**SERPINA7 (Serpin family A member 7), Macaca mulatta**

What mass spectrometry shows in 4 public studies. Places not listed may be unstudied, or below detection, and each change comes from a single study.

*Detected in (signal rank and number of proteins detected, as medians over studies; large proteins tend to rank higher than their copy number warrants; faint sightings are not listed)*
- seminal plasma	rank 460 of 1600 (1 study)
- cerebrospinal fluid	rank 360 of 750 (1 study)
- femoral vein	rank 2200 of 3300 (1 study)

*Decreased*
- gestation day 110 vs day 85, in albumin-depleted amniotic fluid from pregnant rhesus macaques: 1.6× (n=7)
- gestation day 135 vs day 85, in albumin-depleted amniotic fluid from pregnant rhesus macaques: 1.7× (n=7)